== Arabidopsis thaliana TPR repeat-containing thioredoxin TDX (TDX) ==

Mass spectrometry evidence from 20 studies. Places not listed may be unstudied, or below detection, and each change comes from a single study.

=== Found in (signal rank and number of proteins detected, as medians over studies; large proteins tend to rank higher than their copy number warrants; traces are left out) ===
seedling [no. 2400 of 5800 (7 studies, 1100 to 4700)]
seed [no. 3200 of 7800 (1 study)]
root [no. 3000 of 6600 (5 studies, 2000 to 5200)]
cultured cells [no. 2900 of 5100 (2 studies, 1800 to 3900)]
leaf [no. 2500 of 3700 (1 study)]
whole plant [no. 3200 of 4900 (3 studies, 2400 to 3800)]
shoot [no. 3900 of 6000 (3 studies, 1600 to 3900)]

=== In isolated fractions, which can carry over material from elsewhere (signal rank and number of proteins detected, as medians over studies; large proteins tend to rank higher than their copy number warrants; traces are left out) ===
cell suspension culture, soluble fraction [no. 1700 of 6000 (1 study)]

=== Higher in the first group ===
nitrogen starvation vs control with nitrogen, in Arabidopsis thaliana Col-0 plants: 1.7× (n=4)
carbon starvation vs control with carbon, in atg5 knockout, in Arabidopsis thaliana plants: 1.8× (n=4)
nitrogen starvation vs control with nitrogen, in atg5 knockout, in Arabidopsis thaliana plants: 1.8× (n=4)
nitrogen starvation vs control with nitrogen, in atg7 knockout, in Arabidopsis thaliana plants: 2.1× (n=4)
nitrogen starvation vs control with nitrogen, in atg8 nine-gene mutant, in Arabidopsis thaliana plants: 1.7× (n=4)

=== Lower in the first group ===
phosphate vs phosphate-starved, in Arabidopsis thaliana suspension cell cultures: quantified only in starved (n=4)
phosphite vs phosphate-starved, in Arabidopsis thaliana suspension cell cultures: quantified only in starved (n=4)
imbibed (48 h) vs freshly harvested seeds, polysomal fraction, in seeds of Arabidopsis thaliana accession Col-0: 3.6× (n=3)
proUBQ10::sfGFP-MfnG (OMY-producing) vs wild type, in shoots of 14-day-old Arabidopsis thaliana seedlings grown on MS Gelzan plates: 1.6× (n=3)